Title: HIVEP1, Zinc finger protein 40 in Homo sapiens [P15822]

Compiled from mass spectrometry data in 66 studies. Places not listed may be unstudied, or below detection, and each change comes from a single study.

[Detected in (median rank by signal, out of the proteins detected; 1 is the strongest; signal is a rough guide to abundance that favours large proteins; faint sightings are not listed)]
peripheral blood leukemia cells	#1400 of 5600 (1 study)
ovarian tumor	#2100 of 6400 (1 study)
distal colon	#1100 of 1600 (1 study)
proximal colon	#1100 of 1600 (1 study)
skin-derived mast cells	#1900 of 4100 (1 study)
D283 Med cells	#3400 of 9600 (1 study)
glioblastoma cells	#3000 of 7200 (1 study)
iPSC-derived cardiomyocytes	#3400 of 8500 (2 studies, 2700 to 4000)
MD55A3 cells	#3400 of 7700 (1 study)
osteosarcoma cells	#3400 of 7100 (1 study)
skin fibroblasts	#2800 of 4100 (1 study)
SEM cells	#4100 of 8100 (1 study)
foreskin fibroblasts	#4300 of 8800 (1 study)
DAOY cells	#3900 of 7000 (1 study)
giant cell tumor of bone cells	#4100 of 7000 (1 study)
JJN-3 cells	#4500 of 8400 (1 study)
HCT116 cells	#4800 of 9600 (2 studies, 4600 to 5100)
Jurkat cells	#4500 of 7700 (1 study)
embryoid bodies	#5000 of 8900 (1 study)
osteoblasts	#4500 of 7100 (1 study)
K562 cells	#4600 of 7200 (2 studies, 3400 to 5700)
HEK293T cells	#4800 of 7600 (1 study)
bone marrow mesenchymal stem cells	#4700 of 7100 (1 study)
MCF7 cells	#5400 of 8900 (1 study)
BT-20 cells	#5200 of 8100 (1 study)
RC-K8 cells	#5100 of 7800 (1 study)
OCI-Ly1 cells	#5200 of 7900 (1 study)
HEK293 cells	#6200 of 11000 (1 study)
embryonic stem cells	#5700 of 9200 (2 studies, 5300 to 6100)
Merkel cell carcinoma xenograft tumor (Homo sapiens with Mus musculus)	#6100 of 11000 (1 study)
NCI-H929 cells	#5700 of 8500 (1 study)
HT-1080 cells	#5800 of 8900 (1 study)
MDA-MB-231 cells	#6100 of 9400 (1 study)
U2OS cells	#5900 of 8700 (1 study)
MDA-MB-468 cells	#6600 of 11000 (1 study)
Huh7 cells	#7000 of 11000 (1 study)
1321N1 cells	#7200 of 11000 (1 study)

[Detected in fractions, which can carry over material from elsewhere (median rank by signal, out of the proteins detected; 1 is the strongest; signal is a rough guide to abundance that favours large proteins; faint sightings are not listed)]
T47D cells, mitochondria	#470 of 2100 (1 study)
K562 cells, NP-40-soluble fraction	#1300 of 5400 (1 study)

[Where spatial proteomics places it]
nucleosol	HCC827 cells, MCF7 cells, NCI-H322 cells
nucleus	NCI-H1568 cells, NCI-H1975 cells, HEK293 cells

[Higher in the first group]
NCGC-6782 (1 µM, 24 h) vs DMSO, in human HT-1080 cells: 2× (n=4)
replicative senescent vs proliferative cells, in human IMR90 lung fibroblasts: quantified only in Senescent (n=4)
day 6 vs day 0 of neuronal differentiation, in H9 human embryonic stem cells differentiating into induced neurons by NGN2 induction: 1.4× (n=2)
day 8 vs day 0 of neuronal differentiation, in H9 human embryonic stem cells differentiating into induced neurons by NGN2 induction: 1.4× (n=2)
day 10 vs day 0 of neuronal differentiation, in H9 human embryonic stem cells differentiating into induced neurons by NGN2 induction: 1.4× (n=2)
day 12 vs day 0 of neuronal differentiation, in H9 human embryonic stem cells differentiating into induced neurons by NGN2 induction: 1.6× (n=2)
CD44 siRNA knockdown vs control, in human MDA-MB-468 breast cancer cells: 3× (n=3)

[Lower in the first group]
EBV infection (4 days) vs uninfected, in primary B cells isolated from human peripheral blood and cultured: 1.5× (n=3)
EBV infection (7 days) vs uninfected, in primary B cells isolated from human peripheral blood and cultured: 1.5× (n=3)
covalent PIN1 inhibitor CL71 vs DMSO, in cultured human cells: 1.3× (n=2)
auxin-induced UPF1 depletion (18 h) vs DMSO, in human HCT116 cells with auxin-inducible degron-tagged UPF1: 1.5× (n=5)
hypoxia (1% O2, 1 week) vs normoxia (21% O2), in human HEK293 wild-type cells: 2× (n=3)
DMAG-17 (3 days) vs untreated, in proliferative early-passage human IMR90 lung fibroblasts: quantified only in untreated (n=3)
iPSC 201B7 vs parental dermal fibroblasts, in human induced pluripotent stem cells 201B7 vs human dermal fibroblasts HDF1388 in culture: 1.7× (n=3)
A-83-01 vs no inhibitor, both with TGFb, in human LX2 hepatic stellate cells: 1.6× (n=3)
5 uM brequinar (7 days) vs DMSO, in human PaTu-8902 pancreatic cancer cells: 1.3× (n=3)

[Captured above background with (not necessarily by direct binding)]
BirA*-GR pull-down vs BirA* alone, both with dexamethasone, in BioID streptavidin pull-downs of BirA*-GR from human Flp-In T-REx 293 cells vs streptavidin pull-downs of BirA* control from human Flp-In T-REx 293 cells: quantified only in GR Dex (n=2)
PIH1D1 BioID vs EGFP BioID, with FBS, in streptavidin pull-downs of BioID-labelled proteins from human Flp-In T-REx 293 cells: quantified only in PIH1D1 FBS (n=3)
BirA*-CAPAM pull-down vs BirA* alone, in streptavidin BioID pull-downs from human HEK293 T-REx Flp-In cells: 2.1× (n=3)
BirA*-CAPAM pull-down vs NLS-BirA*, in streptavidin BioID pull-downs from human HEK293 T-REx Flp-In cells: 2.2× (n=3)
BirA-ADAR1 p110 EAA mutant vs BirA-GFP, both interferon alpha 2a treated, in BioID proximity-labeling pull-downs from human Flp-In T-REx 293 cells: quantified only in p110 EAA IFN (n=3)
BirA*-LSD1 pull-down vs BirA*-NLS, in streptavidin pull-downs from human HEK293T cells transiently expressing BirA* fusion proteins: 7.3× (n=3)
HDAC1-BirA* pull-down vs BirA*-NLS, in streptavidin pull-downs from human HEK293T cells transiently expressing BirA* fusion proteins: 28× (n=3)
BirA*-CoREST1 pull-down vs BirA*-NLS, in streptavidin pull-downs from human HEK293T cells transiently expressing BirA* fusion proteins: 20× (n=3)
BirA*-PHF21A pull-down vs BirA*-NLS, in streptavidin pull-downs from human HEK293T cells transiently expressing BirA* fusion proteins: 17× (n=3)
PSMA4-BirA* pull-down vs BirA* alone, in streptavidin pull-downs from human HEK293T (Flp-In T-REx 293) cells with tetracycline-induced expression of the biotin ligase BirA*, grown with biotin: 2.9× (n=4)
MAFG miniTurbo pull-down (DMSO) vs NLS-miniTurbo control, in streptavidin pull-downs of biotinylated proteins from human HEK293T cells expressing miniTurbo fusions: 50× (n=2)
ZNF746 miniTurbo pull-down (DMSO) vs NLS-miniTurbo control, in streptavidin pull-downs of biotinylated proteins from human HEK293T cells expressing miniTurbo fusions: quantified only in ZNF746 DMSO (n=3)
FOXA1-BioID vs GFP-BioID, in streptavidin pull-downs of BioID fusions from human LNCaP cells: 4.7× (n=3)
IRF9-TurboID vs TurboID-GFP, both with IFN-α2 for 20 min, in streptavidin pull-downs of biotinylated proteins from human MRC-5/hTERT lung fibroblasts expressing TurboID fusions: quantified only in IRF9 20 min (n=3)
C/EBPα p42-BirA vs BirA alone, in neutravidin pull-downs of biotinylated proteins from human NB4 cells expressing BirA ligase: 4.5× (n=8)
C/EBPα p30-BirA vs BirA alone, in neutravidin pull-downs of biotinylated proteins from human NB4 cells expressing BirA ligase: 5.1× (n=4)
myc-BirA*-TLE1 proximity labelling vs myc-BirA* alone, in streptavidin pull-downs from human U2OS cells expressing myc-BirA* constructs: 42× (n=2)
myc-BirA*-TLE3 proximity labelling vs myc-BirA* alone, in streptavidin pull-downs from human U2OS cells expressing myc-BirA* constructs: 18× (n=2)

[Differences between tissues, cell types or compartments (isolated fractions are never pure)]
nucleus vs cytosol, resting cells, in Homo sapiens CD4+ T cells: 4.7× higher (n=3)
foreskin fibroblasts vs HS980 embryonic stem cells, in Homo sapiens: 1.7× higher (n=3)

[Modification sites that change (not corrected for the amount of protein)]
S1000 phosphorylation (P15822): 10% serum (10 min) vs untreated, in human BT-474 cells: 38× higher (n=4)
S1000 phosphorylation (P15822): 10% serum (10 min) vs untreated, in human DLD-1 cells: 7.1× higher (n=4)
S1018 phosphorylation (P15822): 10% serum (10 min) vs untreated, in human cardiac myocytes (HCM) in culture: 40× lower (n=4)
S1036 phosphorylation (P15822): cisplatin for 24 h vs untreated, V5 control cells, in human OVCAR5 ovarian cancer cells: 2.1× higher (n=4)
S1051 phosphorylation (P15822): 30 min anti-IgM stimulation vs unstimulated, both with DMSO solvent, in human BL-2 Burkitt lymphoma cells: 2.6× lower (n=2)
S1117 phosphorylation (P15822): 10% serum (10 min) vs untreated, in human BT-474 cells: 5.8× lower (n=4)
S1141 phosphorylation (P15822): 10% serum (10 min) vs untreated, in human BT-474 cells: 6.1× lower (n=4)
S1147 phosphorylation (P15822): 10% serum (10 min) vs untreated, in human BT-474 cells: 38× lower (n=4)
S1158 phosphorylation (P15822): 30 min anti-IgM stimulation vs unstimulated, both with DMSO solvent, in human BL-2 Burkitt lymphoma cells: 1.4× lower (n=2)
S1158 phosphorylation (P15822): 10% serum (10 min) vs untreated, in human cardiac myocytes (HCM) in culture: 17× lower (n=4)
S1158 phosphorylation (P15822): 10% serum (10 min) vs untreated, in human HaCaT cells: 2.6× lower (n=4)
S1180 phosphorylation (P15822): 10% serum (10 min) vs untreated, in human BT-474 cells: 3.7× lower (n=4)
S1180 phosphorylation (P15822): 10% serum (10 min) vs untreated, in human cardiac myocytes (HCM) in culture: 3.1× lower (n=4)
S1180 phosphorylation (P15822): 10% serum (10 min) vs untreated, in human HaCaT cells: 2.3× lower (n=4)
S1184 phosphorylation (P15822): 10% serum (10 min) vs untreated, in human cardiac myocytes (HCM) in culture: 68× higher (n=4)
S1213 phosphorylation (P15822): 30 min anti-IgM stimulation vs unstimulated, both with DMSO solvent, in human BL-2 Burkitt lymphoma cells: 2× lower (n=2)
S130 phosphorylation (P15822): 30 min anti-IgM stimulation vs unstimulated, both with DMSO solvent, in human BL-2 Burkitt lymphoma cells: 2.2× lower (n=2)
S130 phosphorylation (P15822): okadaic acid vs untreated, in human retinal pigment epithelial cells: 1.4× lower (n=3)
S1368 phosphorylation (P15822): 10% serum (10 min) vs untreated, in human BT-474 cells: 2.6× lower (n=4)
S1368 phosphorylation (P15822): 10% serum (10 min) vs untreated, in human cardiac myocytes (HCM) in culture: 4.5× lower (n=4)
S1368 phosphorylation (P15822): 10% serum (10 min) vs untreated, in human ML-1 cells: 6.4× lower (n=4)
S141 phosphorylation (P15822): 10% serum (10 min) vs untreated, in human BT-474 cells: 8.7× lower (n=4)
S148 phosphorylation (P15822): 10% serum (10 min) vs untreated, in human MIA PaCa-2 cells: 2.1× lower (n=4)
S1735 phosphorylation (P15822): 30 min anti-IgM stimulation vs unstimulated, both with DMSO solvent, in human BL-2 Burkitt lymphoma cells: 2.5× lower (n=2)
S1735 phosphorylation (P15822): 10% serum (10 min) vs untreated, in human cardiac myocytes (HCM) in culture: 4.4× lower (n=4)
S1735 phosphorylation (F5H212): kinase-dead DYRK1A(K188R)-SFB vs wild-type DYRK1A-SFB overexpression, in human RPE-1 retinal pigment epithelial cells: 1.6× lower (n=4)
S1735 phosphorylation (F5H212): 8 days vs 0 min of differentiation, in human pluripotent stem cells differentiating into cerebral organoids: 1.7× higher (n=4)
S1749 phosphorylation (P15822): 10% serum (10 min) vs untreated, in human BT-474 cells: 13× higher (n=4)
S1749 phosphorylation (P15822): 10% serum (10 min) vs untreated, in human DLD-1 cells: 1.9× higher (n=4)
S1753 phosphorylation (P15822): 30 min anti-IgM stimulation vs unstimulated, both with DMSO solvent, in human BL-2 Burkitt lymphoma cells: 3.3× lower (n=2)
S1753 phosphorylation (P15822): 10% serum (10 min) vs untreated, in human BT-474 cells: 1.6× lower (n=4)
S1753 phosphorylation (P15822): 10% serum (10 min) vs untreated, in human DLD-1 cells: 2.1× lower (n=4)
S1753 phosphorylation (F5H212): kinase-dead DYRK1A(K188R)-SFB vs wild-type DYRK1A-SFB overexpression, in human RPE-1 retinal pigment epithelial cells: 1.3× lower (n=4)
S1874 phosphorylation (P15822): additional 10% serum (10 min) vs untreated, in human SU-DHL-4 cells: 37× lower (n=4)
S1884 phosphorylation (P15822): 30 min anti-IgM stimulation vs unstimulated, both with DMSO solvent, in human BL-2 Burkitt lymphoma cells: 2× lower (n=2)
S1884 phosphorylation (P15822): 10% serum (10 min) vs untreated, in human HaCaT cells: 3.9× lower (n=4)
S1952 phosphorylation (P15822): 30 min anti-IgM stimulation vs unstimulated, both with DMSO solvent, in human BL-2 Burkitt lymphoma cells: 3.3× lower (n=2)
S2033 phosphorylation (P15822): 30 min anti-IgM stimulation vs unstimulated, both with DMSO solvent, in human BL-2 Burkitt lymphoma cells: 2.8× lower (n=2)
S2303 phosphorylation (P15822): 10% serum (10 min) vs untreated, in human BT-474 cells: 3.9× lower (n=4)
S2326 phosphorylation (F5H212): DYRK1A(WT)-SFB overexpression vs parental, in human RPE-1 retinal pigment epithelial cells: 1.7× lower (n=4)
S2326 phosphorylation (F5H212): kinase-dead DYRK1A(K188R)-SFB vs wild-type DYRK1A-SFB overexpression, in human RPE-1 retinal pigment epithelial cells: 1.4× higher (n=4)
S2353 phosphorylation (P15822): 10% serum (10 min) vs untreated, in human DLD-1 cells: 37× lower (n=4)
S2598 phosphorylation (F5H212): kinase-dead DYRK1A(K188R)-SFB vs wild-type DYRK1A-SFB overexpression, in human RPE-1 retinal pigment epithelial cells: 1.7× lower (n=4)
S2599 phosphorylation (P15822): 30 min anti-IgM stimulation vs unstimulated, both with DMSO solvent, in human BL-2 Burkitt lymphoma cells: 2.6× lower (n=2)
S2599 phosphorylation (P15822): 10% serum (10 min) vs untreated, in human cardiac myocytes (HCM) in culture: 1.9× lower (n=4)
S2599 phosphorylation (P15822): 10% serum (10 min) vs untreated, in human HaCaT cells: 1.9× lower (n=4)
S2681 phosphorylation (F5H212): 8 days vs 0 min of differentiation, in human pluripotent stem cells differentiating into cerebral organoids: 1.9× higher (n=4)
S2682 phosphorylation (P15822): 30 min anti-IgM stimulation vs unstimulated, both with DMSO solvent, in human BL-2 Burkitt lymphoma cells: 2× lower (n=2)
S2682 phosphorylation (P15822): MRTX1257 (24 h) vs DMSO, in human MIA PaCa-2 pancreatic cancer cells: 1.6× lower (n=4)
S476 phosphorylation (P15822): 10% serum (10 min) vs untreated, in human BT-474 cells: 4.1× lower (n=4)
S479 phosphorylation (P15822): 30 min anti-IgM stimulation vs unstimulated, both with DMSO solvent, in human BL-2 Burkitt lymphoma cells: 2.1× lower (n=2)
S479 phosphorylation (P15822): 10% serum (10 min) vs untreated, in human cardiac myocytes (HCM) in culture: 26× lower (n=4)
S479 phosphorylation (P15822): 10% serum (10 min) vs untreated, in human DLD-1 cells: 1.6× lower (n=4)
S479 phosphorylation (P15822): 10% serum (10 min) vs untreated, in human HaCaT cells: 1.8× lower (n=4)
S537 phosphorylation (P15822): 10% serum (10 min) vs untreated, in human DLD-1 cells: 1.9× lower (n=4)
S571 phosphorylation (P15822): hypoxia and glucose deprivation vs normoxia and glucose-replete, in human 5637 bladder cancer cells: 2.5× lower (n=3)
S571 phosphorylation (P15822): 30 min anti-IgM stimulation vs unstimulated, both with DMSO solvent, in human BL-2 Burkitt lymphoma cells: 1.5× lower (n=2)
S571 phosphorylation (P15822): 10% serum (10 min) vs untreated, in human HaCaT cells: 2.2× lower (n=4)
S577 phosphorylation (P15822): 10% serum (10 min) vs untreated, in human HaCaT cells: 25× lower (n=4)
S637 phosphorylation (P15822): 10% serum (10 min) vs untreated, in human BT-474 cells: 3.9× lower (n=4)
S65 phosphorylation (P15822): MRTX1257 (24 h) vs DMSO, in human NCI-H358 lung cancer cells: 1.8× lower (n=4)
S65 phosphorylation (F5H212): 4 days vs 0 min of differentiation, in human pluripotent stem cells differentiating into cerebral organoids: 1.4× higher (n=4)
S65 phosphorylation (F5H212): 8 days vs 0 min of differentiation, in human pluripotent stem cells differentiating into cerebral organoids: 1.5× higher (n=4)
S667 phosphorylation (P15822): 10% serum (10 min) vs untreated, in human MIA PaCa-2 cells: 13× lower (n=4)
S667 and/or S670 phosphorylation (F5H212): kinase-dead DYRK1A(K188R)-SFB vs wild-type DYRK1A-SFB overexpression, in human RPE-1 retinal pigment epithelial cells: 1.7× lower (n=4)
S670 phosphorylation (P15822): 10% serum (10 min) vs untreated, in human BT-474 cells: 6.3× lower (n=4)
S681 phosphorylation (P15822): 10% serum (10 min) vs untreated, in human BT-474 cells: 2.2× lower (n=4)
S681 phosphorylation (P15822): 10% serum (10 min) vs untreated, in human cardiac myocytes (HCM) in culture: 4.5× lower (n=4)
S681 phosphorylation (P15822): 10% serum (10 min) vs untreated, in human DLD-1 cells: 4.2× lower (n=4)
S681 phosphorylation (P15822): 10% serum (10 min) vs untreated, in human HepG2 cells: 2× lower (n=4)
S687 phosphorylation (P15822): 10% serum (10 min) vs untreated, in human BT-474 cells: 16× higher (n=4)
S698 phosphorylation (P15822): HBSS starvation (1 h) vs fed DMEM, in human A549 cells: 2.4× higher (n=6)
S698 phosphorylation (P15822): 10% serum (10 min) vs untreated, in human BT-474 cells: 4.6× lower (n=4)
S698 phosphorylation (P15822): long-term estrogen-deprived (LTED) vs parental, both serum-starved and unstimulated, in human MCF7 breast cancer cells: 4.3× lower (n=3)
S698 phosphorylation (P15822): tamoxifen-resistant (TAMR) vs parental, both serum-starved and unstimulated, in human MCF7 breast cancer cells: 10× lower (n=3)
S698 phosphorylation (P15822): okadaic acid vs untreated, in human retinal pigment epithelial cells: 2.2× higher (n=3)
S779 phosphorylation (P15822): 30 min anti-IgM stimulation vs unstimulated, both with DMSO solvent, in human BL-2 Burkitt lymphoma cells: 9.3× lower (n=2)
S782 phosphorylation (F5H212): copanlisib (24 h) vs vehicle control (24 h), in human pancreatic ductal adenocarcinoma cells: 2.2× higher (n=3)
S791 phosphorylation (P15822): 10% serum (10 min) vs untreated, in human BT-474 cells: 7.2× lower (n=4)
S806 phosphorylation (P15822): 30 min anti-IgM stimulation vs unstimulated, both with DMSO solvent, in human BL-2 Burkitt lymphoma cells: 1.4× higher (n=2)
S866 phosphorylation (P15822): 30 min anti-IgM stimulation vs unstimulated, both with DMSO solvent, in human BL-2 Burkitt lymphoma cells: 3.5× lower (n=2)
S918 phosphorylation (P15822): 10% serum (10 min) vs untreated, in human BT-474 cells: 23× lower (n=4)
T690 phosphorylation (P15822): 10% serum (10 min) vs untreated, in human MIA PaCa-2 cells: 32× higher (n=4)
T79 phosphorylation (P15822): 10% serum (10 min) vs untreated, in human BT-474 cells: 5.6× lower (n=4)
T79 phosphorylation (P15822): 10% serum (10 min) vs untreated, in human cardiac myocytes (HCM) in culture: 6.9× lower (n=4)